## Homo sapiens TMC7, Transmembrane channel-like protein 7

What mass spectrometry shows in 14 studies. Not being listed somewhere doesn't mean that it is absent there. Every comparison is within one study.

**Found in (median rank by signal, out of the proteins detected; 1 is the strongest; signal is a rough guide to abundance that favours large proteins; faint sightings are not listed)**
- HT-1080 cells [#4600 of 8900 (1 study)]
- Huh7 cells [#6300 of 10000 (2 studies, 6200 to 6500)]
- PC-3 cells [#6100 of 9000 (1 study)]

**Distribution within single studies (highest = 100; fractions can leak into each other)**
- BT-549 cells 100, SK-BR-3 cells 92, HCC1937 cells 89, HCC1954 cells 80, down to MCF7 cells 50
- HCC1419 cells 100, HCC1143 cells 83, MDA-MB-157 cells 63, T47D cells 62, down to BT-20 cells 44

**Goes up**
- bleomycin (60 ug/mL, 72 h) vs DMSO control, in human A549 lung adenocarcinoma cells: 2.5× (n=5)
- day 1 vs day 0 of neuronal differentiation, in H9 human embryonic stem cells differentiating into induced neurons by NGN2 induction: 1.6× (n=2)
- day 4 of differentiation vs day 0 iPSCs, in human Ff-I01 iPSCs differentiated into hepatocyte-like cells in 2D culture: 1.6× (n=2)
- STARD7 shRNA knockdown vs control shRNA, in human MCF7 breast cancer cells: 1.7× (n=3)

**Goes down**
- day 10 vs day 0 of neuronal differentiation, in H9 human embryonic stem cells differentiating into induced neurons by NGN2 induction: 1.3× (n=2)
- day 12 vs day 0 of neuronal differentiation, in H9 human embryonic stem cells differentiating into induced neurons by NGN2 induction: 1.5× (n=2)
- 2% DMSO vs N2B27 medium without DMSO, in human naive pluripotent stem cells differentiated in 2D culture toward trophectoderm: 1.7×

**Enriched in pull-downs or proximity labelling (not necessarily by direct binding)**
- TurboID-TMEM120A vs TurboID-NES, in streptavidin pull-downs from ER membrane fractions of human HEK293T cells treated with oleic acid: quantified only in TMEM120A (n=3)
- GFP-TSPN6 pull-down vs GFP alone, in anti-GFP pull-downs from human MCF-7 cells overexpressing GFP-tagged proteins vs anti-GFP pull-downs from human MCF-7 cells overexpressing GFP: quantified only in GFP-TSPN6 (n=4)

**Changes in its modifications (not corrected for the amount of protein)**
- S58 phosphorylation (Q7Z402): vvDD-IL2 vaccinia virus infection vs mock, in human PANC-1 pancreatic carcinoma cells: 2.3× higher (n=4)
- S72 phosphorylation (Q7Z402): 10% serum (10 min) vs untreated, in human HepG2 cells: 16× lower (n=4)